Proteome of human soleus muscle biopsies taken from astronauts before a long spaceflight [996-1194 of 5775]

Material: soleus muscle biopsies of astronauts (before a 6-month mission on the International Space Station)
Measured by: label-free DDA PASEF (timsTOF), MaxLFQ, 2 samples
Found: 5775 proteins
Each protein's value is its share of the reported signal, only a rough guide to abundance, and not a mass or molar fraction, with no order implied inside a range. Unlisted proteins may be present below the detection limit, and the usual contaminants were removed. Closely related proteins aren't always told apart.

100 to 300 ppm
Acetyl-CoA carboxylase 2 (ACACB) [O00763]; Medium-chain acyl-CoA ligase ACSF2, mitochondrial (ACSF2) [Q96CM8]; Adenylosuccinate lyase (ADSL) [P30566]; Ankyrin-3 (ANK3) [Q12955]; Ataxin-2 (ATXN2) [Q99700]; Zinc-alpha-2-glycoprotein (AZGP1) [P25311]; Tyrosine-protein kinase BAZ1B (BAZ1B) [Q9UIG0]; Biliverdin reductase A (BLVRA) [P53004]; Platelet glycoprotein 4 (CD36) [P16671]; Cadherin-2 (CDH2) [P19022].
Cyclin-dependent kinase 14 (CDK14) [O94921]; CAP-Gly domain-containing linker protein 1 (CLIP1) [P30622]; COP9 signalosome complex subunit 3 (COPS3) [Q9UNS2]; Carnitine O-palmitoyltransferase 2, mitochondrial (CPT2) [P23786]; D-2-hydroxyglutarate dehydrogenase, mitochondrial (D2HGDH) [Q8N465]; Ethylmalonyl-CoA decarboxylase (ECHDC1) [Q9NTX5]; Eukaryotic initiation factor 4A-I (EIF4A1) [P60842]; Endonuclease domain-containing 1 protein (ENDOD1) [O94919]; Fibulin-5 (FBLN5) [Q9UBX5]; F-BAR domain only protein 2 (FCHO2) [Q0JRZ9].
Four and a half LIM domains protein 3 (FHL3) [Q13643]; Far upstream element-binding protein 1 (FUBP1) [Q96AE4]; Gamma-glutamylcyclotransferase (GGCT) [O75223]; Phospholipid hydroperoxide glutathione peroxidase GPX4 (GPX4) [P36969]; Transcription factor IIIA (GTF3A) [Q92664]; Isovaleryl-CoA dehydrogenase, mitochondrial (IVD) [P26440]; Junctional sarcoplasmic reticulum protein 1 (JSRP1) [Q96MG2]; Calcium-activated potassium channel subunit alpha-1 (KCNMA1) [Q12791]; Melanoma-associated antigen D2 (MAGED2) [Q9UNF1]; Dual specificity mitogen-activated protein kinase kinase 5 (MAP2K5) [Q13163].
Mediator of RNA polymerase II transcription subunit 24 (MED24) [O75448]; Molybdenum cofactor sulfurase (MOCOS) [Q96EN8]; Maestro heat-like repeat-containing protein family member 1 (MROH1) [Q8NDA8]; Methionine-R-sulfoxide reductase B3 (MSRB3) [Q8IXL7]; FMR1-interacting protein NUFIP2 (NUFIP2) [Q7Z417]; Dynamin-like GTPase OPA1, mitochondrial (OPA1) [O60313]; p21-activated protein kinase-interacting protein 1 (PAK1IP1) [Q9NWT1]; Protein disulfide-isomerase A3 (PDIA3) [P30101]; E3 ubiquitin-protein ligase Praja-2 (PJA2) [O43164]; Protein preY, mitochondrial (PYURF) [Q96I23].
Rab3 GTPase-activating protein catalytic subunit (RAB3GAP1) [Q15042]; Replication factor C subunit 5 (RFC5) [P40937]; Large ribosomal subunit protein uL14 (RPL23) [P62829]; Protein S100-A6 (S100A6) [P06703]; Serine dehydratase-like (SDSL) [Q96GA7]; Sideroflexin-1 (SFXN1) [Q9H9B4]; Spastin (SPAST) [Q9UBP0]; SRSF protein kinase 2 (SRPK2) [P78362]; Transcription factor 12 (TCF12) [Q99081]; Mechanosensitive cation channel TMEM63A (TMEM63A) [O94886].
Tensin-1 (TNS1) [Q9HBL0]; Tubulin alpha-4A chain (TUBA4A) [P68366].

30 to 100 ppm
Short/branched chain specific acyl-CoA dehydrogenase, mitochondrial (ACADSB) [P45954]; Alpha-actinin-4 (ACTN4) [O43707]; A disintegrin and metalloproteinase with thrombospondin motifs 1 (ADAMTS1) [Q9UHI8]; Alcohol dehydrogenase class-3 (ADH5) [P11766]; A-kinase anchor protein 13 (AKAP13) [Q12802]; Alpha-1,2-mannosyltransferase ALG9 (ALG9) [Q9H6U8]; Aminopeptidase N (ANPEP) [P15144]; Rho guanine nucleotide exchange factor 10 (ARHGEF10) [O15013]; Set1/Ash2 histone methyltransferase complex subunit ASH2 (ASH2L) [Q9UBL3].
Bleomycin hydrolase (BLMH) [Q13867]; BLOC-1-related complex subunit 5 (BORCS5) [Q969J3]; Uncharacterized protein C1orf50 (C1orf50) [Q9BV19]; Splicing factor Cactin (CACTIN) [Q8WUQ7]; Calcium-binding and coiled-coil domain-containing protein 1 (CALCOCO1) [Q9P1Z2]; T-complex protein 1 subunit beta (CCT2) [P78371]; Cadherin-11 (CDH11) [P55287]; Cyclin-dependent kinase 1 (CDK1) [P06493]; Phosphatidate cytidylyltransferase 2 (CDS2) [O95674].
Cytoskeleton-associated protein 5 (CKAP5) [Q14008]; CLIP-associating protein 2 (CLASP2) [O75122]; COX assembly mitochondrial protein homolog (CMC1) [Q7Z7K0]; Protein canopy homolog 3 (CNPY3) [Q9BT09]; Cytochrome c oxidase assembly factor 3 homolog, mitochondrial (COA3) [Q9Y2R0]; Collagen alpha-2(I) chain (COL1A2) [P08123]; Coronin-6 (CORO6) [Q6QEF8]; Cytochrome c oxidase subunit 7C, mitochondrial (COX7C) [P15954]; Ceruloplasmin (CP) [P00450].
Exportin-2 (CSE1L) [P55060]; Cullin-4B (CUL4B) [Q13620]; D-glutamate cyclase, mitochondrial (DGLUCY) [Q7Z3D6]; Dehydrogenase/reductase SDR family member 1 (DHRS1) [Q96LJ7]; Protein diaphanous homolog 1 (DIAPH1) [O60610]; DnaJ homolog subfamily B member 2 (DNAJB2) [P25686]; Deoxyribonuclease-1-like 1 (DNASE1L1) [P49184]; Kinetochore-associated protein DSN1 homolog (DSN1) [Q9H410]; tRNA-dihydrouridine(20) synthase [NAD(P)+]-like (DUS2) [Q9NX74].
Cytoplasmic dynein 1 light intermediate chain 1 (DYNC1LI1) [Q9Y6G9]; Enhancer of mRNA-decapping protein 4 (EDC4) [Q6P2E9]; Pikachurin (EGFLAM) [Q63HQ2]; Emerin (EMD) [P50402]; DNA excision repair protein ERCC-5 (ERCC5) [P28715]; Phenylalanine--tRNA ligase beta subunit (FARSB) [Q9NSD9]; Fibrillin-1 (FBN1) [P35555]; GTPase-activating protein and VPS9 domain-containing protein 1 (GAPVD1) [Q14C86]; Beta-galactosidase (GLB1) [P16278].
Glutaredoxin-related protein 5, mitochondrial (GLRX5) [Q86SX6]; Golgin subfamily A member 2 (GOLGA2) [Q08379]; G protein-regulated inducer of neurite outgrowth 1 (GPRIN1) [Q7Z2K8]; Glutathione S-transferase Mu 3 (GSTM3) [P21266]; General transcription factor IIH subunit 3 (GTF2H3) [Q13889]; Lymphoid-specific helicase (HELLS) [Q9NRZ9]; Heterogeneous nuclear ribonucleoprotein H (HNRNPH1) [P31943]; Protein Hook homolog 2 (HOOK2) [Q96ED9]; Heat shock protein beta-3 (HSPB3) [Q12988].
Immunoglobulin kappa variable 1-33 (IGKV1-33/IGKV1D-33) [P01594]; Immunoglobulin kappa variable 3-20 (IGKV3-20) [P01619]; Scaffold protein ILK (ILK) [Q13418]; Integrator complex subunit 14 (INTS14) [Q96SY0]; Junctophilin-1 (JPH1) [Q9HDC5]; Histone acetyltransferase KAT7 (KAT7) [O95251]; Chromosome-associated kinesin KIF4A (KIF4A) [O95239]; Protein KRI1 homolog (KRI1) [Q8N9T8]; Serine beta-lactamase-like protein LACTB, mitochondrial (LACTB) [P83111].
Laminin subunit alpha-2 (LAMA2) [P24043]; Laminin subunit gamma-1 (LAMC1) [P11047]; Probable D-lactate dehydrogenase, mitochondrial (LDHD) [Q86WU2]; Leukotriene A-4 hydrolase (LTA4H) [P09960]; Microtubule-associated protein 2 (MAP2) [P11137]; NADP-dependent malic enzyme (ME1) [P48163]; NAD-dependent malic enzyme, mitochondrial (ME2) [P23368]; Phosphatidylinositol-3-phosphate phosphatase MTMR1 (MTMR1) [Q13613]; Methionine synthase (MTR) [Q99707].
Nucleosome assembly protein 1-like 4 (NAP1L4) [Q99733]; Nuclear receptor corepressor 2 (NCOR2) [Q9Y618]; NADH dehydrogenase [ubiquinone] 1 alpha subcomplex assembly factor 4 (NDUFAF4) [Q9P032]; Nucleoredoxin (NXN) [Q6DKJ4]; Protein kinase C and casein kinase substrate in neurons protein 2 (PACSIN2) [Q9UNF0]; PALM2-AKAP2 fusion protein (PALM2AKAP2) [Q9Y2D5]; Pannexin-1 (PANX1) [Q96RD7]; Poly(rC)-binding protein 1 (PCBP1) [Q15365]; 28 kDa heat- and acid-stable phosphoprotein (PDAP1) [Q13442].
Platelet-derived growth factor receptor beta (PDGFRB) [P09619]; [Pyruvate dehydrogenase [acetyl-transferring]]-phosphatase 1, mitochondrial (PDP1) [Q9P0J1]; Pyridoxal kinase (PDXK) [O00764]; Membrane-associated progesterone receptor component 2 (PGRMC2) [O15173]; PH-interacting protein (PHIP) [Q8WWQ0]; DNA-directed RNA polymerase II subunit RPB2 (POLR2B) [P30876]; Protein phosphatase 1 regulatory subunit 3A (PPP1R3A) [Q16821]; 5'-AMP-activated protein kinase subunit gamma-1 (PRKAG1) [P54619]; 5'-AMP-activated protein kinase subunit gamma-3 (PRKAG3) [Q9UGI9].
Glucosidase 2 subunit beta (PRKCSH) [P14314]; DNA-dependent protein kinase catalytic subunit (PRKDC) [P78527]; Proteasome subunit alpha type-3 (PSMA3) [P25788]; Prostaglandin E2 receptor EP2 subtype (PTGER2) [P43116]; Pumilio homolog 1 (PUM1) [Q14671]; Rab3 GTPase-activating protein non-catalytic subunit (RAB3GAP2) [Q9H2M9]; Geranylgeranyl transferase type-2 subunit alpha (RABGGTA) [Q92696]; UV excision repair protein RAD23 homolog B (RAD23B) [P54727]; Arginine--tRNA ligase, cytoplasmic (RARS1) [P54136].
RNA-binding protein 27 (RBM27) [Q9P2N5]; RNA-binding protein 39 (RBM39) [Q14498]; RNA-binding protein with multiple splicing (RBPMS) [Q93062]; ATP-dependent DNA helicase Q1 (RECQL) [P46063]; Receptor-interacting serine/threonine-protein kinase 1 (RIPK1) [Q13546]; Large ribosomal subunit protein uL2 (RPL8) [P62917]; Large ribosomal subunit protein uL10 (RPLP0/RPLP0P6) [P05388]; Small ribosomal subunit protein eS21 (RPS21) [P63220]; Small ribosomal subunit protein eS28 (RPS28) [P62857].
Ribosomal RNA processing protein 1 homolog A (RRP1) [P56182]; U3 small nucleolar RNA-interacting protein 2 (RRP9) [O43818]; Spliceosome associated factor 3, U4/U6 recycling protein (SART3) [Q15020]; SAM and SH3 domain-containing protein 1 (SASH1) [O94885]; Protein strawberry notch homolog 1 (SBNO1) [A3KN83]; SEC14-like protein 2 (SEC14L2) [O76054]; Alpha-1-antichymotrypsin (SERPINA3) [P01011]; Serpin B9 (SERPINB9) [P50453]; Antithrombin-III (SERPINC1) [P01008].
Histone-lysine N-methyltransferase SETD1A (SETD1A) [O15047]; SH3 and PX domain-containing protein 2B (SH3PXD2B) [A1X283]; Electrogenic aspartate/glutamate antiporter SLC25A13, mitochondrial (SLC25A13) [Q9UJS0]; Small integral membrane protein 12 (SMIM12) [Q96EX1]; Sorting nexin-17 (SNX17) [Q15036]; Sorting nexin-27 (SNX27) [Q96L92]; Sulfide:quinone oxidoreductase, mitochondrial (SQOR) [Q9Y6N5]; STE20/SPS1-related proline-alanine-rich protein kinase (STK39) [Q9UEW8]; Stomatin-like protein 2, mitochondrial (STOML2) [Q9UJZ1].
Sulfotransferase 1E1 (SULT1E1) [P49888]; Heterogeneous nuclear ribonucleoprotein Q (SYNCRIP) [O60506]; Nesprin-2 (SYNE2) [Q8WXH0]; Tubulin-folding cofactor B (TBCB) [Q99426]; Tubulin-specific chaperone E (TBCE) [Q15813]; Telethonin (TCAP) [O15273]; Thrombomodulin (THBD) [P07204]; Mitochondrial import inner membrane translocase subunit Tim10 (TIMM10) [P62072]; Mitochondrial import inner membrane translocase subunit Tim8 A (TIMM8A) [O60220].
Metalloproteinase inhibitor 1 (TIMP1) [P01033]; Thymosin beta-10 (TMSB10) [P63313]; Heat shock protein 75 kDa, mitochondrial (TRAP1) [Q12931]; Tetratricopeptide repeat protein 19, mitochondrial (TTC19) [Q6DKK2]; Tubulin alpha-1B chain (TUBA1B) [P68363]; Ubiquitin-associated domain-containing protein 1 (UBAC1) [Q9BSL1]; Unhealthy ribosome biogenesis protein 2 homolog (URB2) [Q14146]; Tryptophan--tRNA ligase, cytoplasmic (WARS1) [P23381]; Exportin-1 (XPO1) [O14980].
X-ray repair cross-complementing protein 6 (XRCC6) [P12956]; 14-3-3 protein theta (YWHAQ) [P27348]; Zinc finger FYVE domain-containing protein 16 (ZFYVE16) [Q7Z3T8].